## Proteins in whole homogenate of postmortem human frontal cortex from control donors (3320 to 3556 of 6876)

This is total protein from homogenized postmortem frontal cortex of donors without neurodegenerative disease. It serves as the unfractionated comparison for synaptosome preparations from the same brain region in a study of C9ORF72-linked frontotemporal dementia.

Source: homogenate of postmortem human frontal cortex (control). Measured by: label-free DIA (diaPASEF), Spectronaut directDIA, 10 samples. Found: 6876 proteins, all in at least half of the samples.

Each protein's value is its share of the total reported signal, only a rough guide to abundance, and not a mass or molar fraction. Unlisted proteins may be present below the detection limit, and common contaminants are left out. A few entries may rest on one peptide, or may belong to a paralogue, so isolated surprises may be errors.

| rank | gene | protein | share (ppm) | detected in |
| --- | --- | --- | --- | --- |
| 3320 | TOMM20 | Mitochondrial import receptor subunit TOM20 homolog | 18 | 10/10 |
| 3321 | CHN1 | N-chimaerin | 18 | 10/10 |
| 3322 | LAMTOR1 | Ragulator complex protein LAMTOR1 | 18 | 10/10 |
| 3323 | HID1 | Protein HID1 | 18 | 10/10 |
| 3324 | SLC25A1 | Tricarboxylate transport protein, mitochondrial | 18 | 9/10 |
| 3325 | STOML2 | Stomatin-like protein 2, mitochondrial | 18 | 10/10 |
| 3326 | SFXN3 | Sideroflexin-3 | 18 | 10/10 |
| 3327 | CAVIN3 | Caveolae-associated protein 3 | 18 | 10/10 |
| 3328 | IGLON5 | IgLON family member 5 | 18 | 10/10 |
| 3329 | BRAF | Serine/threonine-protein kinase B-raf | 18 | 10/10 |
| 3330 | RIN1 | Ras and Rab interactor 1 | 18 | 10/10 |
| 3331 | FRA10AC1 | Protein FRA10AC1 | 18 | 9/10 |
| 3332 | ADCK5 | Uncharacterized aarF domain-containing protein kinase 5 | 18 | 10/10 |
| 3333 | NEK7 | Serine/threonine-protein kinase Nek7 | 18 | 10/10 |
| 3334 | SLC8A1 | Sodium/calcium exchanger 1 | 18 | 10/10 |
| 3335 | CACNA2D2 | Voltage-dependent calcium channel subunit alpha-2/delta-2 | 18 | 10/10 |
| 3336 | ACIN1 | Apoptotic chromatin condensation inducer in the nucleus | 18 | 10/10 |
| 3337 | SPRED2 | Sprouty-related, EVH1 domain-containing protein 2 | 18 | 8/10 |
| 3338 | RBP7 | Retinoid-binding protein 7 | 18 | 10/10 |
| 3339 | ACOX1 | Peroxisomal acyl-coenzyme A oxidase 1 | 18 | 10/10 |
| 3340 | WDR54 | WD repeat-containing protein 54 | 18 | 10/10 |
| 3341 | WIPI2 | WD repeat domain phosphoinositide-interacting protein 2 | 18 | 10/10 |
| 3342 | BRSK1 | Serine/threonine-protein kinase BRSK1 | 18 | 10/10 |
| 3343 | NEURL4 | Neuralized-like protein 4 | 18 | 10/10 |
| 3344 | NUDT4 | Diphosphoinositol polyphosphate phosphohydrolase 2 | 18 | 9/10 |
| 3345 | TRIM32 | E3 ubiquitin-protein ligase TRIM32 | 18 | 10/10 |
| 3346 | BPIFB1 | BPI fold-containing family B member 1 | 18 | 10/10 |
| 3347 | STK24 | Serine/threonine-protein kinase 24 | 18 | 10/10 |
| 3348 | ERLIN2 | Erlin-2 | 18 | 10/10 |
| 3349 | CA11 | Carbonic anhydrase-related protein 11 | 18 | 9/10 |
| 3350 | RANBP3 | Ran-binding protein 3 | 18 | 10/10 |
| 3351 | TRIM36 | E3 ubiquitin-protein ligase TRIM36 | 18 | 10/10 |
| 3352 | TP53I3 | Quinone oxidoreductase PIG3 | 18 | 10/10 |
| 3353 | LMNB1 | Lamin-B1 | 18 | 10/10 |
| 3354 | PRUNE1 | Exopolyphosphatase PRUNE1 | 18 | 10/10 |
| 3355 | CCS | Copper chaperone for superoxide dismutase | 18 | 10/10 |
| 3356 | PIK3R1 | Phosphatidylinositol 3-kinase regulatory subunit alpha | 18 | 10/10 |
| 3357 | RBM4 | RNA-binding protein 4 | 18 | 9/10 |
| 3358 | ALS2 | Alsin | 18 | 10/10 |
| 3359 | PDK1 | [Pyruvate dehydrogenase (acetyl-transferring)] kinase isozyme 1, mitochondrial | 18 | 9/10 |
| 3360 | CHP1 | Calcineurin B homologous protein 1 | 18 | 10/10 |
| 3361 | AAMDC | Mth938 domain-containing protein | 18 | 10/10 |
| 3362 | TUBG1 | Tubulin gamma-1 chain | 18 | 10/10 |
| 3363 | FHIT | Bis(5'-adenosyl)-triphosphatase | 18 | 10/10 |
| 3364 | URM1 | Ubiquitin-related modifier 1 | 18 | 9/10 |
| 3365 | PRPF40A | Pre-mRNA-processing factor 40 homolog A | 18 | 10/10 |
| 3366 | MRPL13 | Large ribosomal subunit protein uL13m | 18 | 10/10 |
| 3367 | USP8 | Ubiquitin carboxyl-terminal hydrolase 8 | 18 | 10/10 |
| 3368 | IP6K1 | Inositol hexakisphosphate kinase 1 | 18 | 10/10 |
| 3369 | GOLPH3 | Golgi phosphoprotein 3 | 18 | 10/10 |
| 3370 | PHKA1 | Phosphorylase b kinase regulatory subunit alpha, skeletal muscle isoform | 18 | 10/10 |
| 3371 | FAF1 | FAS-associated factor 1 | 18 | 10/10 |
| 3372 | THSD7A | Thrombospondin type-1 domain-containing protein 7A | 18 | 10/10 |
| 3373 | DOCK4 | Dedicator of cytokinesis protein 4 | 18 | 10/10 |
| 3374 | LMAN2L | VIP36-like protein | 18 | 6/10 |
| 3375 | NFU1 | NFU1 iron-sulfur cluster scaffold homolog, mitochondrial | 18 | 9/10 |
| 3376 | UQCR10 | Cytochrome b-c1 complex subunit 9 | 18 | 10/10 |
| 3377 | RCN2 | Reticulocalbin-2 | 18 | 10/10 |
| 3378 | EXOSC2 | Exosome complex component RRP4 | 18 | 10/10 |
| 3379 | STX17 | Syntaxin-17 | 18 | 10/10 |
| 3380 | LGI4 | Leucine-rich repeat LGI family member 4 | 18 | 10/10 |
| 3381 | RBBP4 | Histone-binding protein RBBP4 | 18 | 10/10 |
| 3382 | GRM2 | Metabotropic glutamate receptor 2 | 18 | 9/10 |
| 3383 | RWDD1 | RWD domain-containing protein 1 | 18 | 9/10 |
| 3384 | CCDC120 | Coiled-coil domain-containing protein 120 | 18 | 7/10 |
| 3385 | EMD | Emerin | 18 | 10/10 |
| 3386 | GIPC1 | PDZ domain-containing protein GIPC1 | 18 | 10/10 |
| 3387 | EOGT | EGF domain-specific O-linked N-acetylglucosamine transferase | 18 | 9/10 |
| 3388 | OTUD6B | Deubiquitinase OTUD6B | 18 | 10/10 |
| 3389 | EPB41 | Protein 4.1 | 18 | 10/10 |
| 3390 | LMAN1 | Protein ERGIC-53 | 18 | 9/10 |
| 3391 | WDR20 | WD repeat-containing protein 20 | 18 | 10/10 |
| 3392 | RMC1 | Regulator of MON1-CCZ1 complex | 18 | 10/10 |
| 3393 | GPR37 | Prosaposin receptor GPR37 | 18 | 10/10 |
| 3394 | SUMO2 | Small ubiquitin-related modifier 2 | 18 | 9/10 |
| 3395 | ZMIZ2 | Zinc finger MIZ domain-containing protein 2 | 18 | 10/10 |
| 3396 | CD55 | Complement decay-accelerating factor | 18 | 10/10 |
| 3397 | FBXO42 | F-box only protein 42 | 18 | 10/10 |
| 3398 | ADGRL3 | Adhesion G protein-coupled receptor L3 | 18 | 10/10 |
| 3399 | PAPLN | Papilin | 18 | 10/10 |
| 3400 | MDP1 | Magnesium-dependent phosphatase 1 | 18 | 9/10 |
| 3401 | ACSL6 | Long-chain-fatty-acid--CoA ligase 6 | 18 | 10/10 |
| 3402 | FBXO22 | F-box only protein 22 | 18 | 10/10 |
| 3403 | MARS2 | Methionine--tRNA ligase, mitochondrial | 18 | 10/10 |
| 3404 | RIC8A | Chaperone Ric-8A | 18 | 10/10 |
| 3405 | MAPK8IP3 | C-Jun-amino-terminal kinase-interacting protein 3 | 18 | 10/10 |
| 3406 | CD99L2 | CD99 antigen-like protein 2 | 18 | 10/10 |
| 3407 | ATP5MJ | ATP synthase F(0) complex subunit j, mitochondrial | 18 | 8/10 |
| 3408 | RBKS | Ribokinase | 18 | 10/10 |
| 3409 | APCS | Serum amyloid P-component | 17 | 10/10 |
| 3410 | NPTXR | Neuronal pentraxin receptor | 17 | 10/10 |
| 3411 | PCNA | Proliferating cell nuclear antigen | 17 | 10/10 |
| 3412 | MGST2 | Microsomal glutathione S-transferase 2 | 17 | 6/10 |
| 3413 | AFF4 | AF4/FMR2 family member 4 | 17 | 10/10 |
| 3414 | CPSF1 | Cleavage and polyadenylation specificity factor subunit 1 | 17 | 10/10 |
| 3415 | MRPL24 | Large ribosomal subunit protein uL24m | 17 | 10/10 |
| 3416 | MTA1 | Metastasis-associated protein MTA1 | 17 | 10/10 |
| 3417 | RPRD1B | Regulation of nuclear pre-mRNA domain-containing protein 1B | 17 | 10/10 |
| 3418 | THEMIS | Protein THEMIS | 17 | 10/10 |
| 3419 | FAM171A2 | Protein FAM171A2 | 17 | 10/10 |
| 3420 | THG1L | Probable tRNA(His) guanylyltransferase | 17 | 10/10 |
| 3421 | SEC62 | Translocation protein SEC62 | 17 | 10/10 |
| 3422 | DGKA | Diacylglycerol kinase alpha | 17 | 10/10 |
| 3423 | UBE4A | Ubiquitin conjugation factor E4 A | 17 | 10/10 |
| 3424 | FPGT | Fucose-1-phosphate guanylyltransferase | 17 | 10/10 |
| 3425 | ZCCHC17 | Zinc finger CCHC domain-containing protein 17 | 17 | 10/10 |
| 3426 | RBBP7 | Histone-binding protein RBBP7 | 17 | 10/10 |
| 3427 | LRRTM2 | Leucine-rich repeat transmembrane neuronal protein 2 | 17 | 9/10 |
| 3428 | YTHDF2 | YTH domain-containing family protein 2 | 17 | 10/10 |
| 3429 | XRN2 | 5'-3' exoribonuclease 2 | 17 | 10/10 |
| 3430 | BANF1 | Barrier-to-autointegration factor | 17 | 8/10 |
| 3431 | SLC27A1 | Long-chain fatty acid transport protein 1 | 17 | 10/10 |
| 3432 | NHP2 | H/ACA ribonucleoprotein complex subunit 2 | 17 | 10/10 |
| 3433 | PHKB | Phosphorylase b kinase regulatory subunit beta | 17 | 10/10 |
| 3434 | UQCC2 | Ubiquinol-cytochrome c reductase complex assembly factor 2 | 17 | 10/10 |
| 3435 | TRIQK | Triple QxxK/R motif-containing protein | 17 | 10/10 |
| 3436 | BCR | Breakpoint cluster region protein | 17 | 10/10 |
| 3437 | MEAK7 | MTOR-associated protein MEAK7 | 17 | 10/10 |
| 3438 | MIOS | GATOR2 complex protein MIOS | 17 | 10/10 |
| 3439 | PNN | Pinin | 17 | 10/10 |
| 3440 | MRPS7 | Small ribosomal subunit protein uS7m | 17 | 10/10 |
| 3441 | MARF1 | Meiosis regulator and mRNA stability factor 1 | 17 | 8/10 |
| 3442 | CMTR1 | Cap-specific mRNA (nucleoside-2'-O-)-methyltransferase 1 | 17 | 10/10 |
| 3443 | MRPL17 | Large ribosomal subunit protein bL17m | 17 | 9/10 |
| 3444 | CD2AP | CD2-associated protein | 17 | 10/10 |
| 3445 | MRPL22 | Large ribosomal subunit protein uL22m | 17 | 10/10 |
| 3446 | NIPA1 | Magnesium transporter NIPA1 | 17 | 9/10 |
| 3447 | NUDT18 | 8-oxo-dGDP phosphatase NUDT18 | 17 | 10/10 |
| 3448 | CTPS1 | CTP synthase 1 | 17 | 10/10 |
| 3449 | ACSF2 | Medium-chain acyl-CoA ligase ACSF2, mitochondrial | 17 | 10/10 |
| 3450 | NEDD4L | E3 ubiquitin-protein ligase NEDD4-like | 17 | 9/10 |
| 3451 | CELF1 | CUGBP Elav-like family member 1 | 17 | 10/10 |
| 3452 | RBFOX1 | RNA binding protein fox-1 homolog 1 | 17 | 9/10 |
| 3453 | SPOCK3 | Testican-3 | 17 | 10/10 |
| 3454 | CD63 | CD63 antigen | 17 | 9/10 |
| 3455 | ARFGEF2 | Brefeldin A-inhibited guanine nucleotide-exchange protein 2 | 17 | 10/10 |
| 3456 | TMED10 | Transmembrane emp24 domain-containing protein 10 | 17 | 10/10 |
| 3457 | MINDY3 | Ubiquitin carboxyl-terminal hydrolase MINDY-3 | 17 | 10/10 |
| 3458 | NEK9 | Serine/threonine-protein kinase Nek9 | 17 | 10/10 |
| 3459 | SCRIB | Protein scribble homolog | 17 | 9/10 |
| 3460 | PIK3C3 | Phosphatidylinositol 3-kinase catalytic subunit type 3 | 17 | 10/10 |
| 3461 | DR1 | Protein Dr1 | 17 | 9/10 |
| 3462 | CEPT1 | Choline/ethanolaminephosphotransferase 1 | 17 | 8/10 |
| 3463 | SYBU | Syntabulin | 17 | 10/10 |
| 3464 | SOS1 | Son of sevenless homolog 1 | 17 | 10/10 |
| 3465 | CHKA | Choline kinase alpha | 17 | 8/10 |
| 3466 | COX7A2L | Cytochrome c oxidase subunit 7A2-like, mitochondrial | 17 | 10/10 |
| 3467 | NRDC | Nardilysin | 17 | 10/10 |
| 3468 | TIMM50 | Mitochondrial import inner membrane translocase subunit TIM50 | 17 | 9/10 |
| 3469 | NUP93 | Nuclear pore complex protein Nup93 | 17 | 10/10 |
| 3470 | ATE1 | Arginyl-tRNA--protein transferase 1 | 17 | 10/10 |
| 3471 | DAD1 | Dolichyl-diphosphooligosaccharide--protein glycosyltransferase subunit DAD1 | 17 | 8/10 |
| 3472 | AGFG2 | Arf-GAP domain and FG repeat-containing protein 2 | 17 | 10/10 |
| 3473 | ARMT1 | Damage-control phosphatase ARMT1 | 17 | 10/10 |
| 3474 | TXLNA | Alpha-taxilin | 17 | 10/10 |
| 3475 | GFER | FAD-linked sulfhydryl oxidase ALR | 17 | 10/10 |
| 3476 | NIBAN1 | Protein Niban 1 | 17 | 7/10 |
| 3477 | FAM118B | Protein FAM118B | 17 | 10/10 |
| 3478 | FBXL15 | F-box/LRR-repeat protein 15 | 17 | 9/10 |
| 3479 | SLC25A12 | Electrogenic aspartate/glutamate antiporter SLC25A12, mitochondrial | 17 | 10/10 |
| 3480 | ACP2 | Lysosomal acid phosphatase | 17 | 10/10 |
| 3481 | AURKAIP1 | Small ribosomal subunit protein mS38 | 17 | 10/10 |
| 3482 | MRPL41 | Large ribosomal subunit protein mL41 | 17 | 10/10 |
| 3483 | GTPBP1 | GTP-binding protein 1 | 16 | 10/10 |
| 3484 | TRMT1 | tRNA (guanine(26)-N(2))-dimethyltransferase | 16 | 10/10 |
| 3485 | EIF5B | Eukaryotic translation initiation factor 5B | 16 | 10/10 |
| 3486 | GPC5 | Glypican-5 | 16 | 10/10 |
| 3487 | NUFIP2 | FMR1-interacting protein NUFIP2 | 16 | 10/10 |
| 3488 | MDK | Midkine | 16 | 10/10 |
| 3489 | GABRG2 | Gamma-aminobutyric acid receptor subunit gamma-2 | 16 | 8/10 |
| 3490 | CBLN4 | Cerebellin-4 | 16 | 10/10 |
| 3491 | ANKS1A | Ankyrin repeat and SAM domain-containing protein 1A | 16 | 7/10 |
| 3492 | DKC1 | H/ACA ribonucleoprotein complex subunit DKC1 | 16 | 10/10 |
| 3493 | ITIH5 | Inter-alpha-trypsin inhibitor heavy chain H5 | 16 | 10/10 |
| 3494 | RAB3GAP2 | Rab3 GTPase-activating protein non-catalytic subunit | 16 | 10/10 |
| 3495 | GSTM4 | Glutathione S-transferase Mu 4 | 16 | 9/10 |
| 3496 | ZG16B | Pancreatic adenocarcinoma up-regulated factor | 16 | 10/10 |
| 3497 | COX19 | Cytochrome c oxidase assembly protein COX19 | 16 | 9/10 |
| 3498 | IK | Protein Red | 16 | 10/10 |
| 3499 | EHD4 | EH domain-containing protein 4 | 16 | 10/10 |
| 3500 | PRTN3 | Myeloblastin | 16 | 9/10 |
| 3501 | NSMF | NMDA receptor synaptonuclear signaling and neuronal migration factor | 16 | 10/10 |
| 3502 | EXOSC4 | Exosome complex component RRP41 | 16 | 10/10 |
| 3503 | TATDN1 | Deoxyribonuclease TATDN1 | 16 | 10/10 |
| 3504 | GALK1 | Galactokinase | 16 | 10/10 |
| 3505 | MASP1 | Mannan-binding lectin serine protease 1 | 16 | 9/10 |
| 3506 | SDSL | Serine dehydratase-like | 16 | 10/10 |
| 3507 | MRPL2 | Large ribosomal subunit protein uL2m | 16 | 10/10 |
| 3508 | SIRT3 | NAD-dependent protein deacetylase sirtuin-3, mitochondrial | 16 | 9/10 |
| 3509 | TTL | Tubulin--tyrosine ligase | 16 | 10/10 |
| 3510 | FNBP1L | Formin-binding protein 1-like | 16 | 10/10 |
| 3511 | SKIC3 | Superkiller complex protein 3 | 16 | 10/10 |
| 3512 | SNX30 | Sorting nexin-30 | 16 | 10/10 |
| 3513 | FRMD4A | FERM domain-containing protein 4A | 16 | 9/10 |
| 3514 | DENND4B | DENN domain-containing protein 4B | 16 | 10/10 |
| 3515 | CTBP2 | C-terminal-binding protein 2 | 16 | 10/10 |
| 3516 | ADGRL1 | Adhesion G protein-coupled receptor L1 | 16 | 10/10 |
| 3517 | TRAPPC13 | Trafficking protein particle complex subunit 13 | 16 | 9/10 |
| 3518 | TRIR | Telomerase RNA component interacting RNase | 16 | 10/10 |
| 3519 | LUZP1 | Leucine zipper protein 1 | 16 | 10/10 |
| 3520 | CNOT4 | CCR4-NOT transcription complex subunit 4 | 16 | 10/10 |
| 3521 | METAP1 | Methionine aminopeptidase 1 | 16 | 10/10 |
| 3522 | STUM | Protein stum homolog | 16 | 10/10 |
| 3523 | MCEE | Methylmalonyl-CoA epimerase, mitochondrial | 16 | 10/10 |
| 3524 | ARHGAP35 | Rho GTPase-activating protein 35 | 16 | 10/10 |
| 3525 | RPTOR | Regulatory-associated protein of mTOR | 16 | 10/10 |
| 3526 | MRPL48 | Large ribosomal subunit protein mL48 | 16 | 10/10 |
| 3527 | KCNA1 | Potassium voltage-gated channel subfamily A member 1 | 16 | 9/10 |
| 3528 | SERF2 | Small EDRK-rich factor 2 | 16 | 10/10 |
| 3529 | EDC4 | Enhancer of mRNA-decapping protein 4 | 16 | 10/10 |
| 3530 | TTYH2 | Protein tweety homolog 2 | 16 | 10/10 |
| 3531 | RAPGEF6 | Rap guanine nucleotide exchange factor 6 | 16 | 10/10 |
| 3532 | RAB24 | Ras-related protein Rab-24 | 16 | 10/10 |
| 3533 | PUM1 | Pumilio homolog 1 | 16 | 10/10 |
| 3534 | KCMF1 | E3 ubiquitin-protein ligase KCMF1 | 16 | 9/10 |
| 3535 | PSMB9 | Proteasome subunit beta type-9 | 16 | 10/10 |
| 3536 | RRBP1 | Ribosome-binding protein 1 | 16 | 10/10 |
| 3537 | C1orf198 | Uncharacterized protein C1orf198 | 16 | 10/10 |
| 3538 | FRG1 | Protein FRG1 | 16 | 10/10 |
| 3539 | MRPL53 | Large ribosomal subunit protein mL53 | 16 | 9/10 |
| 3540 | DCAF7 | DDB1- and CUL4-associated factor 7 | 16 | 10/10 |
| 3541 | FAM120B | Constitutive coactivator of peroxisome proliferator-activated receptor gamma | 16 | 10/10 |
| 3542 | TSC22D2 | TSC22 domain family protein 2 | 16 | 10/10 |
| 3543 | PRPF4 | U4/U6 small nuclear ribonucleoprotein Prp4 | 16 | 10/10 |
| 3544 | CABP1 | Calcium-binding protein 1 | 16 | 10/10 |
| 3545 | ARHGEF4 | Rho guanine nucleotide exchange factor 4 | 16 | 10/10 |
| 3546 | RAB9A | Ras-related protein Rab-9A | 16 | 10/10 |
| 3547 | PCDH7 | Protocadherin-7 | 16 | 10/10 |
| 3548 | SLC16A2 | Monocarboxylate transporter 8 | 16 | 9/10 |
| 3549 | SFXN5 | Sideroflexin-5 | 16 | 10/10 |
| 3550 | RABEP1 | Rab GTPase-binding effector protein 1 | 16 | 10/10 |
| 3551 | TCEAL7 | Transcription elongation factor A protein-like 7 | 16 | 9/10 |
| 3552 | QTRT1 | Queuine tRNA-ribosyltransferase catalytic subunit 1 | 16 | 10/10 |
| 3553 | CNOT3 | CCR4-NOT transcription complex subunit 3 | 16 | 10/10 |
| 3554 | MRPL4 | Large ribosomal subunit protein uL4m | 16 | 10/10 |
| 3555 | EARS2 | Nondiscriminating glutamyl-tRNA synthetase EARS2, mitochondrial | 16 | 10/10 |
| 3556 | EFCAB3 | EF-hand calcium-binding domain-containing protein 3 | 16 | 7/10 |